**Saccharomyces cerevisiae MSS4 (Phosphatidylinositol 4-phosphate 5-kinase MSS4) [P38994]**

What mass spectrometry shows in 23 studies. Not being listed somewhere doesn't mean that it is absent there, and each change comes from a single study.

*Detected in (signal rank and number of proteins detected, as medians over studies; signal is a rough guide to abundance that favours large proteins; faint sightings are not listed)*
• cultured cells	rank 2200 of 3900 (11 studies, middle half 1800 to 2500)

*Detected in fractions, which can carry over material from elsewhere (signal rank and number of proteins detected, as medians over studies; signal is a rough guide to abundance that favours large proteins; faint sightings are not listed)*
• cultured cells, chromatin	rank 860 of 4000 (1 study)

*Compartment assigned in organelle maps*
• plasma membrane	yeast cells

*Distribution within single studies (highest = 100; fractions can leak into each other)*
• fractions of cultured cells: ER membranes, Rtn1 immunoisolation 100, carbonate-washed membranes 55, crude membranes 41, whole 25
• fractions of cultured cells: 30 kDa filter retentate 100, 50 kDa filter retentate 46, 100 kDa filter retentate 43

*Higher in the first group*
• 2 h recovery vs YPE growth, wild type — Saccharomyces cerevisiae cells — 1.7× (n=3)
• oleate vs glucose as carbon source — whole cells of Saccharomyces cerevisiae strain BY4741 — 5.3× (n=4)

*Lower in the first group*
• 46 °C for 30 min vs 25 °C — soluble fraction of Saccharomyces cerevisiae cultures — 2.6× (n=3)
• atg13 pho81 double deletion vs wild type, both under nitrogen starvation — Saccharomyces cerevisiae W303-derived yeast cells — quantified only in WT N-starved (n=3)
• ethanol vs glucose as carbon source, wild type — Saccharomyces cerevisiae cells — 2.2× (n=4)

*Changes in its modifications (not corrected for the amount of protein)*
• S111 phosphorylation (P38994): nitrogen starvation vs exponential growth, wild type — Saccharomyces cerevisiae wild-type cells grown in synthetic dextrose complete medium — 3.4× higher (n=6)
• S207 phosphorylation (P38994): nitrogen starvation vs exponential growth, wild type — Saccharomyces cerevisiae wild-type cells grown in synthetic dextrose complete medium — 1.5× lower (n=6)
• S225 phosphorylation (P38994): heat shock vs exponential growth, both untreated — Saccharomyces cerevisiae cells grown in SD medium — 2.4× higher (n=3)
• S225 phosphorylation (P38994): starvation vs exponential growth — Saccharomyces cerevisiae BY4741 cells — 6.6× lower (n=2)
• S238 phosphorylation (P38994): rapamycin for 1 h vs untreated, in npr1 deletion cells — Saccharomyces cerevisiae cells grown in synthetic dextrose complete medium — 1.7× lower (n=3)
• S269 phosphorylation (P38994): rim15 deletion vs wild type, both treated with rapamycin for 1 h — Saccharomyces cerevisiae cells grown in synthetic dextrose complete medium — 2.1× higher (n=3)
• S269 phosphorylation (P38994): starvation vs exponential growth — Saccharomyces cerevisiae BY4741 cells — 5× higher (n=2)
• S272 phosphorylation (P38994): 8 days of starvation vs exponential growth, both untreated — Saccharomyces cerevisiae cells grown in SD medium — 4.6× lower (n=3)
• S272 phosphorylation (P38994): nitrogen starvation vs exponential growth, wild type — Saccharomyces cerevisiae wild-type cells grown in synthetic dextrose complete medium — 1.8× higher (n=6)
• S341 phosphorylation (P38994): starvation vs exponential growth — Saccharomyces cerevisiae BY4741 cells — 2.2× lower (n=2)
• S661 phosphorylation (P38994): starvation vs exponential growth — Saccharomyces cerevisiae BY4741 cells — 2.2× lower (n=2)
• T20 phosphorylation (P38994): nitrogen starvation vs exponential growth, wild type — Saccharomyces cerevisiae wild-type cells grown in synthetic dextrose complete medium — 7.9× higher (n=6)
• T222 phosphorylation (P38994): heat shock vs exponential growth, both untreated — Saccharomyces cerevisiae cells grown in SD medium — 2.4× higher (n=3)
• T659 phosphorylation (P38994): heat shock vs exponential growth, both untreated — Saccharomyces cerevisiae cells grown in SD medium — 5.6× higher (n=3)